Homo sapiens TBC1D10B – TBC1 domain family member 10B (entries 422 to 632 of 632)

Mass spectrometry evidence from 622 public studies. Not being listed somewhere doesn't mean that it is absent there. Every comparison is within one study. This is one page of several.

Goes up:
chromatin fraction of human BLaER1 cells | 24 h after induction vs uninduced, both DMSO vehicle | 3.1× (n=3)
human Calu-3 cells | SARS-CoV-2 infection (24 h) vs mock | 1.4× (n=3)
human cerebral organoids derived from stem cells | day 43 vs day 0 of differentiation | 1.4× (n=4)
human cerebral organoids derived from stem cells | day 70 vs day 0 of differentiation | 1.8× (n=4)
human cerebral organoids derived from stem cells | day 120 vs day 0 of differentiation | 1.8× (n=4)
10-week cortical organoids differentiated from human induced pluripotent stem cells vs human induced pluripotent stem cells (UCLiOO017-A-1 line) | cortical organoids (IDMA medium) vs undifferentiated iPSCs | 4.4× (n=3)
10-week cortical organoids differentiated from human induced pluripotent stem cells vs human induced pluripotent stem cells (UCLiOO017-A-1 line) | cortical organoids (BrainPhys medium) vs undifferentiated iPSCs | 3.3× (n=3)
cultured human cells | STM METTL3 inhibitor vs DMSO | 1.3× (n=4)
human neural stem cells differentiated in culture for 14 days vs human neural stem cells in culture | 14 days of differentiation (PBS) vs undifferentiated | 2.4× (n=3)
human neocortex-derived neuroepithelial stem cell cultures | 90 days of differentiation vs undifferentiated stem cells | 2.7× (n=3)
embryoid bodies differentiated from human HS980 embryonic stem cells vs human HS980 embryonic stem cells | embryoid body differentiation vs undifferentiated stem cells | 1.4× (n=3)
human gingival fibroblasts cultured in vitro | HSV-1 infection 36 h vs 0 h | 1.6× (n=3)
human gingival fibroblasts cultured in vitro | HSV-1 infection 72 h vs 0 h | 1.6× (n=3)
extracellular vesicles from human HEK-293T cells | TSPAN2 overexpression vs CD63 overexpression | 2× (n=3)
human HL-60 clone 15 cells | sodium butyrate (0.5 mM, 5 days) vs undifferentiated | 7× (n=4)
human hiPSC-derived Ngn2-induced neurons vs human hiPSCs | Ngn2-induced neurons (18 days) vs hiPSCs | 22× (n=2)
H9 human embryonic stem cells differentiating into induced neurons by NGN2 induction | day 2 vs day 0 of neuronal differentiation | 1.4× (n=2)
H9 human embryonic stem cells differentiating into induced neurons by NGN2 induction | day 4 vs day 0 of neuronal differentiation | 1.5× (n=2)
H9 human embryonic stem cells differentiating into induced neurons by NGN2 induction | day 6 vs day 0 of neuronal differentiation | 1.3× (n=2)
H9 human embryonic stem cells differentiating into induced neurons by NGN2 induction | day 8 vs day 0 of neuronal differentiation | 1.6× (n=2); this study has 2 more such comparisons
human iPSC-derived NGN2-induced glial-free excitatory neurons (igNeurons) differentiated from iPSCs | day 15 vs day 9 of differentiation | 2× (n=3)
human iPSC-derived cells carrying doxycycline-inducible NGN2, cultured feeder-free | day 7 of neuronal induction vs undifferentiated iPSCs | 3.6× (n=3)
human iPSC-derived cells carrying doxycycline-inducible NGN2, cultured feeder-free | day 14 of neuronal induction vs undifferentiated iPSCs | 4.3× (n=3)
human iPSC-derived endothelial cells vs human induced pluripotent stem cells | iPSC-derived endothelial cells (day 21) vs undifferentiated iPSCs | 2.7× (n=3)
human induced pluripotent stem cells differentiated into keratinocytes in culture | day 17 of differentiation vs day 0 | 2.3× (n=5)
human KOLF2.1J iPSCs differentiated into neurons in culture | day 7 of neuronal differentiation vs undifferentiated iPSCs | 2.3× (n=5)
human KOLF2.1J iPSCs differentiated into neurons in culture | day 10 of neuronal differentiation vs undifferentiated iPSCs | 3.7× (n=5)
human KOLF2.1J iPSCs differentiated into neurons in culture | day 14 of neuronal differentiation vs undifferentiated iPSCs | 4.4× (n=5)
human KOLF2.1J iPSCs differentiated into neurons in culture | day 21 of neuronal differentiation vs undifferentiated iPSCs | 4.9× (n=5)
human KOLF2.1J iPSCs differentiated into neurons in culture | day 28 of neuronal differentiation vs undifferentiated iPSCs | 7× (n=5)
human Ff-I01 iPSCs differentiated into hepatocyte-like cells in 2D culture | day 9 of differentiation vs day 0 iPSCs | 1.6× (n=3)
human Ff-I01 iPSCs differentiated into hepatocyte-like cells in 2D culture | day 11 of differentiation vs day 0 iPSCs | 1.4× (n=3)
human K562 cells | 10-fold excess cysteine vs complete medium (24 h) | 2.5× (n=4)
immortalized human KM155C25 skeletal muscle satellite cells | differentiation day 3 (72 h) vs proliferating myoblasts (day -1) | 1.3× (n=3)
immortalized human KM155C25 skeletal muscle satellite cells | differentiation day 4 (96 h) vs proliferating myoblasts (day -1) | 1.4× (n=3)
human MCF10A cells | TGF-β1 (10 days) vs untreated | 1.4× (n=2)
human MDA-MB-231 triple-negative breast cancer cells | cisplatin-resistant vs cisplatin-sensitive | 1.6× (n=3)
WHO grade I meningioma tumour tissue from patients | formalin-fixed paraffin-embedded vs fresh frozen preservation | 1.9× (n=8)
human PANC-1 pancreatic cancer cells | P3H1 siRNA vs control siRNA | 2.2× (n=3)
pancreatic cells differentiated in vitro from human embryonic stem cell line HUES8 | day 59 duct-like organoids vs day 13 pancreatic progenitors | 1.7× (n=3)
human PaTu-8902 pancreatic cancer cells | 5 uM brequinar (24 h) vs DMSO | 1.4× (n=3)
human SH-SY5Y neuroblastoma cells | retinoic acid in 10% FBS for 6 days vs undifferentiated | 2.9× (n=3)
human SH-SY5Y neuroblastoma cells | retinoic acid then retinoic acid plus TPA in 10% FBS for 6 days vs undifferentiated | 2.2× (n=3)
human SH-SY5Y neuroblastoma cells | retinoic acid in 3% FBS for 6 days vs undifferentiated | 2.5× (n=3)
human SUM159 breast cancer cells | MZ1-resistant vs parental | 1.7× (n=4)

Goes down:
human clear cell renal cell carcinoma (ccRCC) cell line cells | STBD1 siRNA knockdown vs control siRNA | 1.5× (n=3)
human CHLA-25 Ewing sarcoma cells with doxycycline-inducible EWSR1-ERG shRNA | doxycycline-induced EWSR1-ERG knockdown vs untreated | 1.7× (n=3)
human neocortex-derived neuroepithelial stem cell cultures | 120 days of differentiation vs undifferentiated stem cells | 1.8× (n=2)
human EW-3 Ewing sarcoma cells with doxycycline-inducible EWSR1-ERG shRNA | doxycycline-induced EWSR1-ERG knockdown vs untreated | 1.5× (n=3)
microdissected parenchymal regions of pancreas from pancreatic ductal adenocarcinoma patients | neoplastic parenchyma vs histologically healthy acinar parenchyma | 1.9× (n=9)
human HCT116 cells | indisulam (24 h) vs DMSO | 1.9× (n=6)
mitochondria isolated from human HEK293 cells | YME1L siRNA vs control siRNA, in wild type | 1.7× (n=3)
extracellular vesicles from human HEK-293T cells | TSPAN3 overexpression vs CD63 overexpression | 1.6× (n=3)
AIFM1 complex size-exclusion fractions (100-200 kDa) of lysates from human HEK293T cells | AIFM1 knockout vs wild type | 2.3× (n=4)
human HEK293T cells | cysteine-free medium vs complete medium (24 h) | 1.9× (n=4)
human HEK293T cells | MG132 vs DMSO in cysteine-free medium | 1.9× (n=4)
human Huh7 hepatoma cells | SARS-CoV infection (24 h) vs mock | 1.5× (n=3)
human induced pluripotent stem cells 201B7 vs human dermal fibroblasts HDF1388 in culture | iPSC 201B7 vs parental dermal fibroblasts | 2.1× (n=3)
small extracellular vesicles from the supernatant of human iPSC-derived astrocytes | JC polyomavirus infection (day 14) vs mock infection | 1.9× (n=4)
small extracellular vesicles from the supernatant of human iPSC-derived astrocytes | JC polyomavirus infection (day 21) vs mock infection | 1.8× (n=4)
small extracellular vesicles from the supernatant of human iPSC-derived astrocytes | JC polyomavirus infection (day 28) vs mock infection | 2.3× (n=4)
lysosomes isolated by Lyso-IP from human K562 CRISPRi cells (total lysosomal extract) | ATP6V1E1 knockdown vs non-targeting control | 2.2× (n=3)
primary human myotubes differentiated in culture from skeletal muscle myoblasts in serum-free medium | IGF1 supplementation vs none, day 5 of differentiation | 1.6× (n=4)
primary human myotubes differentiated in culture from skeletal muscle myoblasts in serum-free medium | day 10 vs day 1 of differentiation, with IGF1 | 1.6× (n=4)
neurons differentiated from human pluripotent stem cells | fragile X syndrome vs control | 1.6× (n=4)
full-thickness skin biopsies from leg wounds of healthy older adults | 2 days after wounding vs 1 day after wounding | 1.8× (n=14)
full-thickness skin biopsies from leg wounds of healthy older adults | 7 days after wounding vs 1 day after wounding | 1.9× (n=14)

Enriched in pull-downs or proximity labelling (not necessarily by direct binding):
PhastID proximity-labeling streptavidin pull-downs from human A549 cells | wild-type KRAS PhastID pull-down vs no-bait control | 52× (n=3)
PhastID proximity-labeling streptavidin pull-downs from human A549 cells | KRAS G12C PhastID pull-down vs no-bait control | 35× (n=3)
PhastID proximity-labeling streptavidin pull-downs from human A549 cells | KRAS G12D PhastID pull-down vs no-bait control | 25× (n=3)
PhastID proximity-labeling streptavidin pull-downs from human A549 cells | KRAS G12V PhastID pull-down vs no-bait control | 16× (n=3)
streptavidin pull-downs of biotinylated proteins from CD9-knockout human A549 lung epithelial cells | CD9-TurboID vs cytosolic TurboID, 30 min biotin | 15× (n=3)
streptavidin pull-downs of biotinylated proteins from CD9-knockout human A549 lung epithelial cells | CD9-TurboID vs cytosolic TurboID, 60 min biotin | 6.5× (n=3)
streptavidin pull-downs of biotinylated proteins from CD9-knockout human A549 lung epithelial cells | CD9-TurboID vs cytosolic TurboID, 240 min biotin | 16× (n=3)
streptavidin pull-downs of biotinylated proteins from fixed human cultured cells | 45S rRNA FISH+ labeling vs control | quantified only in 45S rRNA FISH+ (n=3)
StrepTactin pull-downs from human HEK293 Flp-In T-REx cells | G73,74A FUBI-eS30-StHA pull-down vs HASt-GFP pull-down | quantified only in G73,74A mutant (n=3)
streptavidin pull-downs from human Flp-In T-REx HEK293 cells expressing BirA* fusion proteins, treated with tetracycline and biotin | EPHB6-BirA*-FLAG pull-down vs YFP-BirA*-FLAG control | 9× (n=3)
anti-FLAG pull-downs from human HEK293 cells transfected with FLAG-tagged constructs | FLAG-POLR3B wild type pull-down vs empty FLAG vector, both with riluzole | 2.3× (n=3)
anti-FLAG pull-downs from human HEK293 cells transfected with FLAG-tagged constructs | FLAG-POLR3B R103H pull-down vs empty FLAG vector, both with riluzole | 3.5× (n=3)
streptavidin pull-downs of biotinylated proteins from human Flp-In T-REx HEK293 cells | TurboID-SCAPER pull-down vs untagged cells, both with combretastatin A4 | 2.3× (n=2)
streptavidin pull-downs of miniTurbo proximity labelling in human Flp-In T-REx 293 cells | LYN-miniTurbo pull-down vs GFP-miniTurbo, both DMSO | 3.2× (n=3)
streptavidin pull-downs from human HEK293T cells | miniTurbo-CSNK1G1 (30 min biotin) vs miniTurbo-V5 alone (60 min biotin) | quantified only in CK1γ1 bait (n=3)
streptavidin-bead pull-downs from human HEK293T cell lysate | nucleosome pull-down vs empty beads | quantified only in nucleosome (n=3)
streptavidin pull-downs from human HEK293 T-REx cells expressing BirA*-FLAG fusions, induced with tetracycline and treated with biotin | EPHA2-BirA*-FLAG BioID vs YFP-BirA*-FLAG control | 7.3× (n=3)
GFP-Trap pull-downs from lentivirally transduced human HUVECs | mEGFP-SEC22B pull-down vs mEGFP alone pull-down | 7× (n=3)
streptavidin pull-downs from human RCC4 clear cell renal carcinoma cells expressing TurboID fusions | HILPDA-TurboID pull-down vs NES-TurboID pull-down | quantified only in HILPDA bait (n=2)
streptavidin pull-downs of biotinylated proteins from human RPE1 cells stably expressing mCherry-p62 | miniTurbo-mCherry-p62 proximity labelling vs mCherry-p62 without miniTurbo | 3× (n=4)
nucleic acid affinity pull-downs from lysates of human THP-1 cells | poly(I:C) vs poly(C) | 74× (n=4)

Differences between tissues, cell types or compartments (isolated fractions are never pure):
Homo sapiens A549 cells | late vs early endosomes, infected without amphotericin B | 3× lower (n=3)
extracellular vesicles isolated by density gradient from postmortem brain tissue of individuals with Alzheimer's disease | density fraction 4 (endo-lysosomal-enriched EVs) vs fraction 1 (plasma membrane-enriched EVs) | 3.2× higher (n=8)
cortical brain tissue of healthy adult humans | isolated cerebral vessels vs bulk cortical tissue | 2.9× lower (n=4)
Homo sapiens | fibroblasts vs iPSCs | 2.5× higher (n=3)
Homo sapiens | foreskin fibroblasts vs H9 embryonic stem cells | 1.6× higher (n=3)
Homo sapiens | foreskin fibroblasts vs HS980 embryonic stem cells | 2× higher (n=3)
human HEK293T cells expressing cleavable epitope-tagged REEP5 | microsomes vs cell lysate | 1.3× lower (n=3)
Homo sapiens | hepatic stellate cells vs hepatocytes | quantified only in Stellate cells (n=3)
Homo sapiens | hiPS cells vs HEK293 cells, both carrying inducible KRAB-dCas9 | 2.9× lower (n=3)
extracellular vesicles from conditioned medium of human Jurkat cells | 30,000 g pellet vs 10,000 g pellet | 1.9× higher (n=3)
extracellular vesicles from conditioned medium of human Jurkat cells | 100,000 g pellet vs 10,000 g pellet | 3.4× higher (n=3)
extracellular vesicles from human MDA-MB-231 breast cancer cells | MoVes vs small EVs | 1.7× higher (n=3)
Homo sapiens | RKO cells vs iPSCs | 2.7× higher (n=3)
human SW480 colorectal cancer cells | small extracellular vesicles vs cell lysate | quantified only in SW480 sEV (n=3)
human SW620 colorectal cancer cells | small extracellular vesicles vs cell lysate | quantified only in SW620 sEV (n=3)
human SW620 colorectal cancer cells | large extracellular vesicles vs cell lysate | quantified only in SW620 lEV (n=3)
Homo sapiens trophectoderm stem cells | extracellular vesicles vs whole cell lysate | 4.5× higher (n=6)

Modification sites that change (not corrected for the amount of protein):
S111 phosphorylation (Q4KMP7): human cardiac myocytes (HCM) in culture | 10% serum (10 min) vs untreated | 2.4× higher (n=4)
S111 phosphorylation (Q4KMP7): human DLD-1 cells | 10% serum (10 min) vs untreated | 2.4× higher (n=4)
S132 phosphorylation (Q4KMP7): washed blood platelets from healthy adult volunteers | CRP-XL (10 µg/ml, 5 min) vs resting | 2.1× lower (n=5)
S132 phosphorylation (Q4KMP7): human foreskin fibroblast HFF-1 cells | monkeypox virus infection (24 h) vs mock | quantified only in MPXV 24 h (n=5)
S132 phosphorylation (Q4KMP7): human Jurkat T cells | activation for 6 h vs unstimulated | 1.6× lower (n=3)
S132 phosphorylation (Q4KMP7): human OVCAR5 ovarian cancer cells | cisplatin for 24 h vs untreated, V5-CT45 cells | 10× lower (n=4)
S132 phosphorylation (Q4KMP7): human retinal pigment epithelial cells | okadaic acid vs untreated | 1.6× lower (n=3)
S132 phosphorylation (Q4KMP7): differentiated human SGBS adipocytes at day 12 vs human SGBS preadipocytes | differentiated adipocytes (solvent) vs preadipocytes | 1.8× higher (n=4)
S141 phosphorylation (Q4KMP7): human HaCaT cells | 10% serum (10 min) vs untreated | 8.7× lower (n=4)
S141 phosphorylation (Q4KMP7): human retinal pigment epithelial cells | USP7 inhibitor (2 h) vs untreated | 1.5× higher (n=3)
S141 phosphorylation (Q4KMP7): human retinal pigment epithelial cells | USP7 inhibitor (4 h) vs untreated | 1.7× higher (n=2)
S141 phosphorylation (Q4KMP7): human retinal pigment epithelial cells | okadaic acid vs untreated | 2.8× higher (n=3)
S141 phosphorylation (Q4KMP7): differentiated human SGBS adipocytes at day 12 | 2 µM rosiglitazone vs solvent control | 1.6× lower (n=4)
S158 phosphorylation (Q4KMP7): human BL-2 Burkitt lymphoma cells | 30 min anti-IgM stimulation vs unstimulated, both with DMSO solvent | 2.1× higher (n=2)
S158 phosphorylation (Q4KMP7): human ML-1 cells | 10% serum (10 min) vs untreated | 2.4× higher (n=4)
S22 phosphorylation (Q4KMP7): washed blood platelets from healthy adult volunteers | CRP-XL (10 µg/ml, 5 min) vs resting | 1.3× lower (n=5)
S22 phosphorylation (Q4KMP7): human DLD-1 cells | 10% serum (10 min) vs untreated | 1.9× lower (n=4)
S22 phosphorylation (Q4KMP7): human HaCaT cells | 10% serum (10 min) vs untreated | 1.9× lower (n=4)
S22 phosphorylation (Q4KMP7): human HCT116 cells | Salmonella infection (30 min) vs uninfected | 2.4× lower (n=3)
S22 phosphorylation (Q4KMP7): human HEK293 cells | 14H SGK inhibitor vs DMSO, both with IGF1 | 1.4× lower (n=3)
S22 phosphorylation (Q4KMP7): human MIA PaCa-2 cells | 10% serum (10 min) vs untreated | 2.1× lower (n=4)
S22 phosphorylation (Q4KMP7): differentiated human SGBS adipocytes at day 12 vs human SGBS preadipocytes | differentiated adipocytes (solvent) vs preadipocytes | 35× lower (n=4)
S22 phosphorylation (Q4KMP7): human skin-derived mast cells cultured from skin | SCF (30 min) vs untreated | 2.3× lower (n=3)
S22 phosphorylation (Q4KMP7): human skin-derived mast cells cultured from foreskin tissue | SCF (30 min) vs untreated | 2.3× lower (n=3)
S656 phosphorylation (Q4KMP7): differentiated human SGBS adipocytes at day 12 | 2 µM rosiglitazone vs solvent control | 5.4× higher (n=4)
S656 and/or S657 phosphorylation (Q4KMP7): human DLD-1 cells | 10% serum (10 min) vs untreated | 1.9× lower (n=4)
S657 phosphorylation (Q4KMP7): human PANC-1 pancreatic carcinoma cells | vvDD-IL2 vaccinia virus infection vs mock | 1.6× lower (n=4)
S658 phosphorylation (Q4KMP7): human 59M ovarian cancer cells | CT45 siRNA vs control siRNA, untreated | 5.4× lower (n=4)
S658 phosphorylation (Q4KMP7): human 59M ovarian cancer cells | CT45 siRNA vs control siRNA, carboplatin | 2.1× lower (n=4)
S658 phosphorylation (Q4KMP7): washed blood platelets from healthy adult volunteers | CRP-XL (10 µg/ml, 5 min) vs resting | 1.7× lower (n=5)
S658 phosphorylation (Q4KMP7): human PANC-1 pancreatic carcinoma cells | vvDD-IL2 vaccinia virus infection vs mock | 1.5× lower (n=4)
S658 phosphorylation (Q4KMP7): differentiated human SGBS adipocytes at day 12 | 2 µM rosiglitazone vs solvent control | 7.4× higher (n=4)
S661 phosphorylation (Q4KMP7): human 59M ovarian cancer cells | CT45 siRNA vs control siRNA, untreated | 2.5× lower (n=4)
S661 phosphorylation (Q4KMP7): human foreskin fibroblast HFF-1 cells | monkeypox virus infection (12 h) vs mock | 1.9× lower (n=5)
S661 phosphorylation (Q4KMP7): human PANC-1 pancreatic carcinoma cells | vvDD-IL2 vaccinia virus infection vs mock | 1.6× lower (n=4)
S661 phosphorylation (Q4KMP7): differentiated human SGBS adipocytes at day 12 | 2 µM rosiglitazone vs solvent control | 7.1× higher (n=4)
S661 phosphorylation (Q4KMP7): human skin-derived mast cells cultured from skin | SCF (30 min) vs untreated | 3× higher (n=3)
S661 phosphorylation (Q4KMP7): human skin-derived mast cells cultured from foreskin tissue | SCF (30 min) vs untreated | 3× higher (n=3)
S678 phosphorylation (Q4KMP7): human 59M ovarian cancer cells | CT45 siRNA vs control siRNA, untreated | 3.6× lower (n=4)
S678 phosphorylation (Q4KMP7): human 59M ovarian cancer cells | CT45 siRNA vs control siRNA, carboplatin | quantified only in siCtrl carboplatin (n=4)
S678 phosphorylation (Q4KMP7): washed blood platelets from healthy adult volunteers | CRP-XL (10 µg/ml, 5 min) vs resting | 1.4× lower (n=5)
S678 phosphorylation (Q4KMP7): human HCT116 cells | Salmonella infection (30 min) vs uninfected | 2.4× lower (n=3)
S678 phosphorylation (Q4KMP7): human skin-derived mast cells cultured from skin | SCF (8 min) vs untreated | 2.6× lower (n=3)
S678 phosphorylation (Q4KMP7): human skin-derived mast cells cultured from skin | SCF (30 min) vs untreated | 2.1× lower (n=3)
S678 phosphorylation (Q4KMP7): human skin-derived mast cells cultured from foreskin tissue | SCF (8 min) vs untreated | 2.6× lower (n=3)
S678 phosphorylation (Q4KMP7): human skin-derived mast cells cultured from foreskin tissue | SCF (30 min) vs untreated | 2.1× lower (n=3)
S687 phosphorylation (Q4KMP7): human 5637 bladder cancer cells | hypoxia and glucose deprivation vs normoxia and glucose-replete | 1.8× lower (n=3)
S687 phosphorylation (Q4KMP7): human 59M ovarian cancer cells | CT45 siRNA vs control siRNA, carboplatin | 2.2× lower (n=4)
S687 phosphorylation (Q4KMP7): human A549-ACE2 cells | SARS-CoV-2 infection (24 h) vs mock | 2.1× higher (n=3)
S687 phosphorylation (Q4KMP7): human HaCaT cells | 10% serum (10 min) vs untreated | 1.5× higher (n=4)
S687 phosphorylation (Q4KMP7): human HCT116 cells | Salmonella infection (30 min) vs uninfected | 6.1× lower (n=3)
S687 phosphorylation (Q4KMP7): human HCT116 cells | Salmonella infection (2 h) vs uninfected | 5.1× lower (n=3)
S687 phosphorylation (Q4KMP7): human hepatocellular carcinoma cells, phosphopeptide-enriched | glucagon vs vehicle | 4.2× higher (n=4)
S687 phosphorylation (Q4KMP7): human foreskin fibroblast HFF-1 cells | monkeypox virus infection (24 h) vs mock | 3.1× higher (n=5)
S687 phosphorylation (Q4KMP7): human OVCAR5 ovarian cancer cells | cisplatin for 24 h vs untreated, V5 control cells | 1.7× higher (n=4)
S687 phosphorylation (Q4KMP7): differentiated human SGBS adipocytes at day 12 | 2 µM rosiglitazone vs solvent control | 4.2× higher (n=4)
S687 phosphorylation (Q4KMP7): differentiated human SGBS adipocytes at day 12 vs human SGBS preadipocytes | differentiated adipocytes (solvent) vs preadipocytes | 2.5× lower (n=4)
S687 phosphorylation (Q4KMP7): human pluripotent stem cells differentiating into cerebral organoids | 4 days vs 0 min of differentiation | 2.1× higher (n=4)
S687 phosphorylation (Q4KMP7): human pluripotent stem cells differentiating into cerebral organoids | 8 days vs 0 min of differentiation | 1.8× higher (n=4)
S687 phosphorylation (Q4KMP7): CMAS knockout THP-1 macrophages stimulated with LPS | lipid-tethered Siglec-9 glycopolypeptide vs vehicle, both with LPS for 5 min | 1.8× lower (n=3)
S687 phosphorylation (Q4KMP7): human U251 glioblastoma cells | 10 µM ALGERNON (72 h) vs untreated | 1.6× higher (n=4)
S707 phosphorylation (Q4KMP7): human 59M ovarian cancer cells | CT45 siRNA vs control siRNA, untreated | 2.4× lower (n=4)
S707 phosphorylation (Q4KMP7): human A549-ACE2 cells | SARS-CoV-2 infection (24 h) vs mock | 2.8× higher (n=3)
S707 phosphorylation (Q4KMP7): human BT-474 cells | 10% serum (10 min) vs untreated | 2.1× higher (n=4)
S707 phosphorylation (Q4KMP7): human cardiac myocytes (HCM) in culture | 10% serum (10 min) vs untreated | 2.8× higher (n=4)
S707 phosphorylation (Q4KMP7): human DLD-1 cells | 10% serum (10 min) vs untreated | 2.4× higher (n=4)
S707 phosphorylation (Q4KMP7): human HCT116 cells | Salmonella infection (30 min) vs uninfected | 2.2× higher (n=3)
S707 phosphorylation (Q4KMP7): human HCT116 cells | Salmonella infection (2 h) vs uninfected | 2.1× higher (n=3)
S707 phosphorylation (Q4KMP7): human foreskin fibroblast HFF-1 cells | monkeypox virus infection (24 h) vs mock | 3.1× higher (n=5)
S707 phosphorylation (Q4KMP7): human Jurkat T cells | activation for 6 h vs unstimulated | 3.5× higher (n=3)
S707 phosphorylation (Q4KMP7): human Jurkat T cells | activation for 18 h vs unstimulated | 5.8× higher (n=3)
S707 phosphorylation (Q4KMP7): CMAS knockout THP-1 macrophages stimulated with LPS | lipid-tethered Siglec-9 glycopolypeptide vs vehicle, both with LPS for 5 min | 2.3× higher (n=3)
S707 phosphorylation (Q4KMP7): human U2OS cells | thapsigargin with PERK inhibitor (2 h) vs thapsigargin alone (1 h) | 2.7× lower (n=4)
S799 phosphorylation (Q4KMP7): washed blood platelets from healthy adult volunteers | CRP-XL (10 µg/ml, 5 min) vs resting | 1.3× higher (n=5)
T135 phosphorylation (Q4KMP7): human retinal pigment epithelial cells | USP7 inhibitor (2 h) vs untreated | 1.6× higher (n=3)
T135 phosphorylation (Q4KMP7): human retinal pigment epithelial cells | USP7 inhibitor (4 h) vs untreated | 1.8× higher (n=2)
T135 phosphorylation (Q4KMP7): human retinal pigment epithelial cells | okadaic acid vs untreated | 3.1× higher (n=3)
T135 phosphorylation (Q4KMP7): human pluripotent stem cells differentiating into cerebral organoids | 4 days vs 0 min of differentiation | 1.7× lower (n=4)
T148 phosphorylation (Q4KMP7): human 5637 bladder cancer cells | hypoxia and glucose deprivation vs normoxia and glucose-replete | 2× lower (n=3)
T148 phosphorylation (Q4KMP7): human 59M ovarian cancer cells | CT45 siRNA vs control siRNA, untreated | 2.1× lower (n=4)
T148 phosphorylation (Q4KMP7): human 59M ovarian cancer cells | CT45 siRNA vs control siRNA, carboplatin | 2.3× lower (n=4)
T148 phosphorylation (Q4KMP7): human HaCaT cells | 10% serum (10 min) vs untreated | 2× lower (n=4)
T148 phosphorylation (Q4KMP7): human foreskin fibroblast HFF-1 cells | monkeypox virus infection (12 h) vs mock | 1.7× lower (n=5)
T148 phosphorylation (Q4KMP7): human MCF-7 breast cancer cells | FGF4 (1 h) vs untreated | 2.2× lower (n=3)
T148 phosphorylation (Q4KMP7): human RC-K8 lymphoma cell clones | ZNF217 knockout vs wild type | 1.6× higher (n=4)
T148 phosphorylation (Q4KMP7): human retinal pigment epithelial cells | USP7 inhibitor (2 h) vs untreated | 1.4× higher (n=3)
T148 phosphorylation (Q4KMP7): human retinal pigment epithelial cells | USP7 inhibitor (4 h) vs untreated | 1.4× higher (n=2)
T148 phosphorylation (Q4KMP7): human retinal pigment epithelial cells | okadaic acid vs untreated | 2.1× higher (n=3)
T148 phosphorylation (Q4KMP7): differentiated human SGBS adipocytes at day 12 vs human SGBS preadipocytes | differentiated adipocytes (solvent) vs preadipocytes | 2.6× higher (n=4)
T148 phosphorylation (Q4KMP7): human skin-derived mast cells cultured from skin | SCF (8 min) vs untreated | 1.8× lower (n=3)
T148 phosphorylation (Q4KMP7): human skin-derived mast cells cultured from skin | SCF (30 min) vs untreated | 2.4× lower (n=3)
T148 phosphorylation (Q4KMP7): human skin-derived mast cells cultured from foreskin tissue | SCF (8 min) vs untreated | 1.8× lower (n=3)
T148 phosphorylation (Q4KMP7): human skin-derived mast cells cultured from foreskin tissue | SCF (30 min) vs untreated | 2.4× lower (n=3)
T148 phosphorylation (Q4KMP7): human T24 bladder cancer cells | hypoxia and glucose deprivation vs normoxia and glucose-replete | 1.8× lower (n=3)
T148 phosphorylation (Q4KMP7): human U251 glioblastoma cells | 10 µM L41 (72 h) vs untreated | 1.6× higher (n=4)
T148 and/or T152 phosphorylation (Q4KMP7): orthotopic xenograft tumours of human HPAF-II pancreatic cancer cells in NSG mice | ETC-159 (56 h) vs vehicle | 2× lower (n=5)
T152 phosphorylation (Q4KMP7): human 59M ovarian cancer cells | CT45 siRNA vs control siRNA, untreated | 1.7× lower (n=4)
T152 phosphorylation (Q4KMP7): human 59M ovarian cancer cells | CT45 siRNA vs control siRNA, carboplatin | 1.9× lower (n=4)
T152 phosphorylation (Q4KMP7): human A549 cells | HBSS starvation (1 h) vs fed DMEM | 1.6× lower (n=6)
T152 phosphorylation (Q4KMP7): human cardiac myocytes (HCM) in culture | 10% serum (10 min) vs untreated | 2× lower (n=4)
T152 phosphorylation (Q4KMP7): human DLD-1 cells | 10% serum (10 min) vs untreated | 140× lower (n=4)
T152 phosphorylation (Q4KMP7): human OVCAR5 ovarian cancer cells | cisplatin for 24 h vs untreated, V5-CT45 cells | quantified only in CT45 cisplatin 24h (n=4)
T152 phosphorylation (Q4KMP7): human skin-derived mast cells cultured from skin | SCF (30 min) vs untreated | 3.6× lower (n=3)
T152 phosphorylation (Q4KMP7): human skin-derived mast cells cultured from foreskin tissue | SCF (30 min) vs untreated | 3.6× lower (n=3)
T697 phosphorylation (Q4KMP7): human DLD-1 cells | 10% serum (10 min) vs untreated | 20× lower (n=4)
Y577 phosphotyrosine (Q4KMP7): human TMD8 lymphoma cells expressing BTK | BTK L528W vs wild-type BTK, both DMSO-treated | 1.3× lower (n=2)